# phkg1b, Phosphorylase kinase, gamma 1b (muscle), Danio rerio

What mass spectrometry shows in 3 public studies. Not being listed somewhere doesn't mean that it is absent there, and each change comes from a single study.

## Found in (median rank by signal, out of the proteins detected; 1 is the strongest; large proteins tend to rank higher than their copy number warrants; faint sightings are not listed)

liver: no. 3000 of 5200 (1 study)
ventricle: no. 3200 of 5000 (1 study)
larval trunk: no. 3700 of 5700 (1 study)